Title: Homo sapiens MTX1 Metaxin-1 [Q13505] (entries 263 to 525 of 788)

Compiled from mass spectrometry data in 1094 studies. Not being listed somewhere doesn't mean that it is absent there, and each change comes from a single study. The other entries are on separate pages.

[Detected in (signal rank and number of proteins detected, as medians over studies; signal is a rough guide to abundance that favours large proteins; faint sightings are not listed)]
- left atrial appendage	#1300 of 2200 (1 study)
- VCaP cells	#2200 of 6300 (2 studies, 1800 to 2600)
- Jurkat cells	#2200 of 6300 (16 studies, middle half 1800 to 2400)
- OVSAHO cells	#1900 of 5000 (1 study)
- subcutaneous adipose tissue	#1900 of 4800 (2 studies, 1000 to 2800)
- UPMM3 cells	#1600 of 3200 (1 study)
- BT12 cells	#1400 of 2400 (1 study)
- ovarian tumor	#2400 of 7300 (3 studies, 1800 to 2700)
- H1944 cells	#1400 of 2700 (1 study)
- primary hepatocytes	#2100 of 5400 (2 studies, 2000 to 2100)
- RKO cells	#2300 of 7000 (5 studies, 2300 to 3800)
- HAP1 cells	#2400 of 7100 (11 studies, middle half 1700 to 2900)
- MKL-1 cells (Homo sapiens with Merkel cell polyomavirus)	#1800 of 3900 (1 study)
- dermal microvascular endothelial cells	#2300 of 6700 (2 studies)
- intestinal organoid monolayers (Homo sapiens with microbial community)	#2200 of 6300 (1 study)
- liver spheroids	#2200 of 5900 (1 study)
- HEK293 Flp-In cells	#2600 of 8400 (1 study)
- urothelial tumoroids	#1700 of 3800 (1 study)
- HFF-1 cells (Homo sapiens with Monkeypox virus)	#1500 of 3000 (1 study)
- dermal fibroblasts	#2100 of 5700 (7 studies, 1700 to 3000)
- keratinocytes	#1800 of 4200 (4 studies, 1700 to 2100)
- EA.hy926 cells	#2500 of 7900 (2 studies, 2100 to 2900)
- OMM2.5 cells	#1600 of 3400 (1 study)
- U1 cells (Homo sapiens with Human immunodeficiency virus 1)	#2300 of 6400 (1 study)
- KGN cells	#1800 of 4100 (3 studies, 1700 to 2300)
- OE19 cells	#1600 of 3200 (1 study)
- skin tumor	#2300 of 6500 (1 study)
- cerebral organoids	#2200 of 6100 (6 studies, 1800 to 3100)
- LM2 cells	#2400 of 7400 (1 study)
- embryonic stem cells	#2400 of 7100 (6 studies, 1800 to 5700)
- A-498 cells	#2100 of 5300 (2 studies, 2000 to 2200)
- colorectal cancer organoids	#2300 of 6200 (3 studies, 1900 to 3000)
- A549-hACE2 cells	#2300 of 6700 (1 study)
- HCT116 cells	#2200 of 5700 (28 studies, middle half 2000 to 2500)
- temporal cortex	#2000 of 4800 (2 studies, 1500 to 2400)
- iPSC-derived microglia	#2000 of 4800 (4 studies, 1300 to 4000)
- HT-1080 cells	#2600 of 8200 (3 studies, 2200 to 2800)
- JeKo-1 cells	#2100 of 5500 (1 study)
- LP-1 cells	#2600 of 8100 (1 study)
- exocrine pancreas parenchyma	#2200 of 5900 (1 study)
- T-ALL cells	#2000 of 4800 (2 studies, 1200 to 2700)
- AML cells	#2200 of 5800 (4 studies, 1600 to 2600)
- brain microvascular endothelial cells	#2000 of 4900 (5 studies, 1700 to 2100)
- OCI-AML3 cells	#2100 of 5100 (2 studies, 1600 to 2500)
- pancreatic islets	#2400 of 6900 (1 study)
- HD-MB03 cells	#1900 of 4300 (2 studies, 1600 to 2200)
- SW480 and SW620 cells	#1800 of 3700 (1 study)
- NBL-S cells	#1800 of 3900 (1 study)
- A549-hACE2 cells (Homo sapiens with Severe acute respiratory syndrome coronavirus 2)	#2400 of 6700 (1 study)
- bronchial epithelial cells (Homo sapiens with Severe acute respiratory syndrome-related coronavirus)	#2100 of 5400 (1 study)
- limbal epithelial stem cells	#1900 of 4100 (1 study)
- peripheral blood leukemia cells	#2200 of 5600 (3 studies, 1900 to 2200)
- ARPE-19 cells	#2700 of 8300 (1 study)
- ReN-derived astrocytes	#1400 of 2300 (1 study)
- urinary bladder	#2000 of 4600 (1 study)
- hepatic progenitor cells	#1700 of 3400 (1 study)
- OKF6/TERT1 cells	#1900 of 4100 (1 study)
- patient-derived glioblastoma cells	#1900 of 4100 (1 study)
- RCC4 cells	#2300 of 6300 (1 study)
- thoracic aorta	#2400 of 6800 (1 study)
- OE33 cells	#2200 of 5500 (1 study)
- A375 cells	#2300 of 6000 (13 studies, middle half 2000 to 2500)
- HEL cells	#2200 of 5500 (1 study)
- CaOV3 cells	#2100 of 5000 (1 study)
- SK-N-SH cells	#1700 of 3300 (1 study)
- MCF-7 cells	#2200 of 5400 (25 studies, middle half 2000 to 2300)
- U937 cells	#2300 of 5800 (5 studies, 1700 to 3000)
- NT2 cells	#2300 of 6100 (2 studies, 1500 to 3200)
- pancreatic neuroendocrine neoplasm	#2500 of 7000 (1 study)
- HMC3 cells	#2700 of 8100 (2 studies, 1200 to 4100)
- JHOC-5 cells	#2500 of 6900 (2 studies, 2200 to 2700)
- A549 cells (Homo sapiens with Influenza B virus)	#2200 of 5300 (1 study)
- GSC456 glioblastoma stem cells	#2500 of 7000 (1 study)
- iPSC-derived cardioids	#2000 of 4600 (1 study)
- amniotic fluid cells	#1600 of 2700 (1 study)
- kidney organoids	#1900 of 4200 (1 study)
- SK-N-BE(2)-C cells	#2100 of 4700 (1 study)
- medulloblastoma tumor	#2700 of 8300 (1 study)
- dermal lymphatic endothelial cells	#2000 of 4600 (1 study)
- Hep3B2.1-7 cells	#2400 of 6600 (1 study)
- iPS cells	#1900 of 3800 (4 studies, 1600 to 3200)
- SW480 cells	#2500 of 6900 (7 studies, 1600 to 3400)
- pancreatic β-like cell spheroids	#1500 of 2400 (1 study)
- endothelial cells	#2000 of 4300 (1 study)
- VM-Cub-1 cells	#1500 of 2400 (1 study)
- adrenal gland	#2400 of 6300 (3 studies, 1000 to 2700)
- HepaRG cells	#1500 of 2400 (1 study)
- umbilical vein endothelial cells	#2300 of 5600 (4 studies, 2000 to 2800)
- HCCLM3 cells	#2300 of 5800 (1 study)
- MCF7-TR cells	#1700 of 3100 (1 study)
- 22Rv1 cells	#2200 of 5200 (7 studies, 1400 to 3000)
- SK-MEL-2 cells	#2500 of 6600 (1 study)
- fibroblasts	#2500 of 6800 (5 studies, 1300 to 4900)
- HaCaT cells	#2100 of 4900 (6 studies, 1100 to 3400)
- SCC13 cells	#2000 of 4400 (1 study)
- UPMM2 cells	#1700 of 3000 (1 study)
- medulloblastoma	#2700 of 7700 (2 studies)
- bronchial epithelial cells	#2100 of 4600 (2 studies)
- Huh7 cells (Homo sapiens with Severe acute respiratory syndrome coronavirus 2)	#2400 of 5900 (2 studies, 1900 to 2800)
- HUVEC-CS cells	#2400 of 5900 (1 study)
- AML blasts	#2300 of 5800 (2 studies, 2000 to 2700)
- rectal cancer	#2000 of 4000 (1 study)
- LNCaP cells	#2400 of 6000 (7 studies, 1300 to 3100)
- iPSC-derived neurons	#2500 of 6800 (6 studies, 1900 to 3200)
- SK-N-SH cells (Homo sapiens with Japanese encephalitis virus)	#1800 of 3200 (1 study)
- bone marrow mesenchymal stromal cells	#2200 of 4800 (2 studies, 1400 to 2900)
- MDA-MB-231 cells	#2200 of 4900 (25 studies, middle half 1800 to 2600)
- BT-474 cells	#2700 of 7700 (2 studies, 2500 to 3000)
- CD8+ CAR-T cells	#2500 of 6400 (1 study)
- pancreas	#2300 of 5400 (4 studies, 1800 to 4300)
- left atrium	#2300 of 5300 (1 study)
- T47D cells	#2100 of 4700 (6 studies, 1800 to 3900)
- jejunal enteroids	#2600 of 6700 (1 study)
- SK-MEL-147 cells	#2800 of 8000 (1 study)
- motor cortex	#1700 of 3000 (1 study)
- chronic lymphocytic leukemia cells	#1900 of 3800 (3 studies, 1700 to 2200)
- brown adipocytes	#1700 of 3100 (1 study)
- cardiac microtissue	#1800 of 3300 (1 study)
- occipital cortex	#1900 of 3800 (1 study)
- DKFZ-BT66 cells	#2400 of 5700 (1 study)
- SK-N-SH cells (Homo sapiens with West Nile virus)	#1800 of 3200 (1 study)
- A549 cells (Homo sapiens with Severe acute respiratory syndrome coronavirus 2)	#2100 of 4500 (3 studies, 1600 to 3300)
- iPSC-derived cardiomyocyte differentiation culture	#2100 of 4400 (1 study)
- liver	#2200 of 4800 (17 studies, middle half 1700 to 2500)
- THP-1 cells (Homo sapiens with Semliki Forest virus)	#2200 of 4900 (1 study)
- A375R cells	#2400 of 5600 (1 study)
- lung adenocarcinoma cells	#2700 of 7100 (2 studies)
- MV4-11 cells	#2500 of 6300 (6 studies, 1500 to 3800)
- MelJuSo cells	#2300 of 5000 (2 studies, 1600 to 2900)
- NIH:OVCAR-3 cells	#2200 of 4900 (1 study)
- WM239A cells	#2700 of 7200 (1 study)
- pelvis bone marrow	#2400 of 5500 (1 study)
- DLD-1 cells	#2400 of 5600 (6 studies, 2000 to 3100)
- right atrium	#2300 of 5200 (2 studies, 2100 to 2500)
- lentoid bodies	#3000 of 8700 (1 study)
- iPSC-derived midbrain dopaminergic neurons	#2600 of 6800 (2 studies, 2100 to 3100)
- vertebra bone marrow	#2400 of 5400 (1 study)
- colon mucosa	#2100 of 4200 (3 studies, 2000 to 2200)
- DKFZ-BT40 cells	#2400 of 5600 (1 study)
- HFF-1 cells	#2400 of 5400 (3 studies, 1900 to 4300)
- internal thoracic artery endothelial cells	#1800 of 3000 (1 study)
- Huh-7 Lunet cells	#1700 of 2700 (1 study)
- hTERT RPE-1 cells	#2700 of 7100 (3 studies, 1400 to 3400)
- HK-2 cells	#2200 of 4600 (2 studies)
- fibroblasts (Homo sapiens with Human betaherpesvirus 5)	#2700 of 6900 (1 study)
- frontal cortex	#2000 of 3900 (4 studies, 930 to 3900)
- SNU-423 cells	#2700 of 6600 (1 study)
- HFF-1 cells (Homo sapiens with Human betaherpesvirus 5)	#2300 of 5100 (1 study)
- Huh1 cells	#2500 of 5900 (2 studies, 2300 to 2700)
- prostate tumor orthograft (Homo sapiens with Mus musculus)	#1800 of 3000 (1 study)
- pleura	#2400 of 5500 (1 study)
- pancreatic cancer cell lines	#1900 of 3500 (1 study)
- cancer-associated fibroblasts	#2700 of 6700 (2 studies)
- pancreatic ductal adenocarcinoma xenograft (Homo sapiens with Mus musculus)	#1700 of 2800 (1 study)
- melanoma	#2800 of 7300 (3 studies, 960 to 4400)
- brain	#2200 of 4500 (4 studies, 1800 to 2900)
- visceral adipose tissue	#1600 of 2500 (1 study)
- hippocampal graft (Homo sapiens with Mus musculus)	#2900 of 7600 (1 study)
- colon cancer cells	#2600 of 6100 (1 study)
- paraganglioma	#1900 of 3500 (1 study)
- OCI-AML2 cells	#2400 of 5200 (2 studies, 1700 to 3100)
- imBMEP-A cells	#2000 of 3500 (1 study)
- intrahepatic cholangiocarcinoma cell lines	#1700 of 2700 (1 study)
- Ramos cells	#2500 of 5500 (4 studies, 2100 to 3100)
- skeletal muscle myotubes	#1900 of 3400 (2 studies, 1700 to 2200)
- induced regulatory T cells	#2000 of 3500 (1 study)
- cortical organoids	#2300 of 4900 (3 studies, 1800 to 2800)
- LM3 cells	#2400 of 5300 (1 study)
- LS1034 cells	#3000 of 7900 (1 study)
- CD8+ T cells	#1800 of 2900 (1 study)
- differentiated neurons	#1900 of 3200 (1 study)
- D283 Med cells	#3300 of 9600 (1 study)
- cardiac organoids	#2400 of 5200 (2 studies, 1900 to 3000)
- breast tumor	#2300 of 4600 (3 studies, 1000 to 3500)
- HEK293T cells (Homo sapiens with Severe acute respiratory syndrome coronavirus 2)	#2400 of 5200 (1 study)
- ACHN cells	#2000 of 3400 (1 study)
- HPB-ALL cells	#1900 of 3200 (1 study)
- iPSC-derived podocytes	#2000 of 3400 (1 study)
- circulating osteoprogenitor cells	#1800 of 2900 (1 study)
- jejunal mucosa	#2700 of 6400 (1 study)
- mature monocyte-derived dendritic cells (Homo sapiens with human herpesvirus 2)	#2100 of 3800 (1 study)
- NCI-H838 cells	#1900 of 3100 (1 study)
- AGS cells	#2500 of 5300 (3 studies, 1600 to 2700)
- glioma stem cells	#2900 of 7000 (3 studies, 1100 to 3200)
- MRC-5 cells	#2600 of 5900 (1 study)
- MRC-5 cells (Homo sapiens with Simian adenovirus Y25 with Severe acute respiratory syndrome coronavirus 2)	#2600 of 5900 (1 study)
- HPAF-II cells	#2400 of 4900 (1 study)
- SUP-T1 cells	#1900 of 3100 (1 study)
- lung tumor	#2400 of 4700 (5 studies, 1600 to 3800)
- coronary artery smooth muscle cells	#2100 of 3800 (1 study)
- UPMD2 cells	#1900 of 3200 (1 study)
- neural progenitor cells	#3000 of 7300 (3 studies, 2700 to 3500)
- PNT1A cells	#2500 of 5300 (1 study)
- SK-N-BE(2) cells	#2800 of 6600 (2 studies, 1400 to 4300)
- valve interstitial cells	#3000 of 7600 (1 study)
- HGEK-16 gingival keratinocytes (Homo sapiens with Aggregatibacter aphrophilus with Aggregatibacter actinomycetemcomitans)	#2000 of 3300 (1 study)
- CHME3 cells	#2100 of 3800 (1 study)
- DAOY cells	#2700 of 5900 (2 studies, 2000 to 3300)
- neurons	#2600 of 5800 (1 study)
- pancreatic duct-like organoids	#2500 of 5200 (2 studies, 1700 to 3300)
- H1975 cells	#1900 of 3000 (1 study)
- SGBS preadipocytes	#1800 of 2600 (1 study)
- intracellular in epithelial cells (Pseudomonas aeruginosa with Homo sapiens)	#2300 of 4200 (1 study)
- U2OS cells	#2800 of 6400 (15 studies, middle half 2100 to 3400)
- skin organoid epidermis	#2900 of 7100 (1 study)
- KBM-7 cells	#3000 of 7500 (1 study)
- Hs 766T cells	#1800 of 2700 (1 study)
- esophagus	#2400 of 4600 (4 studies, 740 to 3300)
- NCI-H1568 cells	#3000 of 7200 (1 study)
- coronary artery endothelial cells	#2200 of 3900 (2 studies, 1800 to 2600)
- activated CD4+ T cells	#2100 of 3400 (1 study)
- IGROV1 cells	#2500 of 5200 (1 study)
- GAMG cells	#2900 of 7000 (2 studies, 2700 to 3200)
- CD34+ bone marrow cells	#2300 of 4100 (1 study)
- SEM cells	#3200 of 8100 (1 study)
- LPS141 cells	#2900 of 6600 (1 study)
- pancreatic tumor epithelium	#2000 of 3200 (1 study)
- HGEK-16 gingival keratinocytes	#2000 of 3100 (1 study)
- mammary xenograft tumor (Homo sapiens with Mus musculus)	#3200 of 8100 (1 study)
- tumor	#2800 of 6200 (1 study)
- lymphoma cell lines	#3400 of 9100 (1 study)
- blood platelets	#2200 of 3700 (2 studies, 2000 to 2300)
- skin fibroblasts	#2400 of 4400 (7 studies, 1800 to 3600)
- iPSC-derived retinal pigment epithelium	#3100 of 7600 (1 study)
- PeTa cells	#2200 of 3700 (1 study)
- pancreatic stellate cells	#2300 of 4200 (1 study)
- NCI-H292 cells	#2800 of 6000 (1 study)
- pancreatic stroma	#2600 of 5300 (1 study)
- myotubes	#2200 of 3700 (2 studies, 1800 to 2600)
- HGEK-16 gingival keratinocytes (Homo sapiens with Aggregatibacter aphrophilus)	#2100 of 3300 (1 study)
- MOLT-4 cells	#2700 of 5600 (2 studies, 2600 to 2800)
- colorectal adenoma	#2600 of 5200 (2 studies, 2000 to 3200)
- organotypic epidermis	#3000 of 6700 (1 study)
- cardiac fibroblasts	#2300 of 3900 (1 study)
- tumor pericytes	#2700 of 5600 (1 study)
- pancreatic tumor	#3300 of 8200 (2 studies, 2700 to 3900)
- iPSC-derived neuronal cells	#3200 of 7600 (1 study)
- epithelial cells	#2000 of 2900 (1 study)
- THP-1 macrophages	#2600 of 5200 (6 studies, 940 to 4400)
- N/TERT keratinocytes	#2500 of 4700 (1 study)
- Ishikawa cells	#2700 of 5400 (2 studies, 2200 to 3100)
- colon goblet cells	#3000 of 6800 (1 study)
- lung	#2800 of 5800 (5 studies, 2200 to 3900)
- colon organoids	#2700 of 5400 (2 studies, 2300 to 3200)
- brainstem	#2300 of 4000 (1 study)
- transplanted colon organoids	#2500 of 4700 (1 study)
- SK-BR-3 cells	#2500 of 4400 (2 studies, 1500 to 3400)
- cytotrophoblast progenitor cells	#2000 of 2900 (1 study)
- KM12L4a cells	#2800 of 5600 (1 study)
- MDA-MB-468 cells	#2900 of 6200 (4 studies, 1700 to 4000)
- RPTEC/TERT1 cells	#2300 of 4000 (1 study)
- lung microvascular endothelial cells	#2500 of 4600 (1 study)
- LNCaP AI cells	#3000 of 6700 (1 study)
- iPSC-derived cortical neurons	#2700 of 5500 (2 studies, 2400 to 3100)
- MDA-MB-415 cells	#2400 of 4000 (1 study)
- double-positive cells	#2800 of 5800 (1 study)
- WaGa cells (Homo sapiens with Merkel cell polyomavirus)	#2400 of 4200 (1 study)
- endometrium	#2400 of 4000 (1 study)
- LX-2 cells	#3200 of 7300 (2 studies, 3200 to 3300)
- LGG275 astrocytoma cells	#2700 of 5300 (1 study)
- monocyte-derived mature dendritic cells (Homo sapiens with Human alphaherpesvirus 2)	#2300 of 3900 (1 study)
- THP-1 cells (Homo sapiens with Mycobacterium marinum)	#2100 of 3100 (1 study)
- RPE1 cells	#2700 of 5100 (2 studies, 2200 to 3200)